**Pseudomonas aeruginosa morB (Morphinone reductase)**

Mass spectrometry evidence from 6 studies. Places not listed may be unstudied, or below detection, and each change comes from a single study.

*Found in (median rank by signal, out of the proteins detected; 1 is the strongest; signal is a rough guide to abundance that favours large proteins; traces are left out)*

cultured cells (Pseudomonas aeruginosa with Pseudomonas phage WCHPA-P1) — #1400 of 3400 (1 study)
pellicle biofilm — #1200 of 1800 (1 study)
cultured cells — #1700 of 2800 (3 studies, 1100 to 2100)
cultured cells (Pseudomonas aeruginosa with Pseudomonas phage phiKZ) — #2200 of 3300 (1 study)

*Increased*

Pseudomonas aeruginosa UCBPP-PA14 cells in MOPS minimal medium | nutrient-replete growth vs 48 h nitrogen starvation | 7.5-fold (n=4)